## Macaca mulatta ORM1 (Alpha-1-acid glycoprotein) [F7H7G9]

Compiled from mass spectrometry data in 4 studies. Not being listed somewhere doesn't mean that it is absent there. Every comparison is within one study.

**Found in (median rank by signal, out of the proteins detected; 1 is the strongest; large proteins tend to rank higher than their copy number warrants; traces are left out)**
- cerebrospinal fluid: no. 63 of 750 (1 study)
- skin of back: no. 200 of 5300 (1 study)
- lung: no. 320 of 6200 (1 study)
- carotid artery: no. 320 of 4500 (1 study)
- uterus: no. 350 of 4800 (1 study)
- femoral artery: no. 310 of 3500 (1 study)
- seminal plasma: no. 210 of 1600 (1 study)
- femoral vein: no. 300 of 3300 (1 study)
- aortic arch: no. 390 of 4800 (1 study)
- thyroid gland: no. 430 of 5000 (1 study)
- facial skin: no. 430 of 3400 (1 study)
- ovary: no. 530 of 4400 (1 study)
- stomach: no. 780 of 6600 (1 study)
- kidney: no. 740 of 5900 (1 study)
- cecum: no. 790 of 6500 (1 study)
- heart: no. 570 of 3300 (1 study)
- fallopian tube: no. 790 of 6400 (1 study)
- pituitary gland: no. 1100 of 7200 (1 study)
- adrenal gland: no. 1200 of 7100 (1 study)
- ileocecum: no. 1100 of 5300 (1 study)
- duodenum: no. 1300 of 5900 (1 study)
- liver: no. 1200 of 4900 (1 study)
- thymus: no. 1400 of 6800 (1 study)
- spleen: no. 1700 of 6400 (1 study)
- skeletal muscle: no. 1100 of 2000 (1 study)
- pancreas: no. 1900 of 5300 (1 study)
- frontal pole: no. 4100 of 6000 (1 study)

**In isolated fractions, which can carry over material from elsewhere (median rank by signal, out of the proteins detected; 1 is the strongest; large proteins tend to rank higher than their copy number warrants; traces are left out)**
- amniotic fluid, depleted of abundant proteins: no. 52 of 1300 (1 study)

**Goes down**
- albumin-depleted amniotic fluid from pregnant rhesus macaques | gestation day 110 vs day 85 | 1.4-fold (n=7)